**tRNA-dihydrouridine(20a/20b) synthase [NAD(P)+]-like (Dus4l) in Mus musculus**

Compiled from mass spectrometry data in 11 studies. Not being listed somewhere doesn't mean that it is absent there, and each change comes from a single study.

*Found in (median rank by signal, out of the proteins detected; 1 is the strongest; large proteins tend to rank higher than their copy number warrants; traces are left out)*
- immortalized bone marrow-derived macrophages: #3500 of 5100 (1 study)
- bone marrow inflammatory monocytes: #4600 of 6700 (1 study)
- testis: #5700 of 9500 (2 studies, 4700 to 6700)
- embryonic fibroblasts: #6200 of 9000 (1 study)
- primary neurons: #6200 of 9200 (1 study)

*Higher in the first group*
- FACS-sorted blood progenitor cells from mice | GATA-2 -77 enhancer mutant vs wild type | 1.8x (n=3)
- CD8+ T cells from wild-type mice | CD3/CD28 stimulation for 48 h vs not stimulated, Foxk1 knockout | 2.3x (n=4)
- allograft tumors of mouse melanoma cells grown in C57BL/6 mice | Ndufs4 knockout vs non-targeting control | 1.5x (n=4)

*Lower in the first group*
- splenic follicular B cells from mice, sorted and activated in culture with anti-IgM and IL-4 for 24 h | Myc knockout vs control | 2.4x (n=3)
- sorted male germ cells from mouse testis | early diplotene vs late pachytene spermatocytes | 1.9x (n=3)